## Mettl21c, Protein-lysine methyltransferase METTL21C, Mus musculus

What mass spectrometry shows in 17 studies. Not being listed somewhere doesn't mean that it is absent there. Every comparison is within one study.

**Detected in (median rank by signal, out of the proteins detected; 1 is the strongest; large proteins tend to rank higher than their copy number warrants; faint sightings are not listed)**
• quadriceps muscle  #1500 of 3700 (2 studies, 1400 to 1600)
• gastrocnemius muscle  #1700 of 3800 (4 studies, 1200 to 2400)
• skeletal muscle  #1800 of 3800 (6 studies, 1300 to 2400)
• soleus muscle  #2200 of 5000 (3 studies, 1800 to 3300)
• rectus femoris muscle  #1700 of 2700 (1 study)
• muscle  #2300 of 3500 (1 study)

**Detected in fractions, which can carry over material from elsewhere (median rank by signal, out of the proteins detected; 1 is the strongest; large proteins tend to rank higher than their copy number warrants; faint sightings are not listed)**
• skeletal muscle, insoluble fraction  #510 of 1800 (1 study)

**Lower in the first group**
• COX10 knockout vs wild type — gastrocnemius muscle of adult male mice — 5.6x (n=3)
• p300/CBP double knockout (day 5) vs wild type — tibialis anterior skeletal muscle of adult mice — 1.7x (n=3)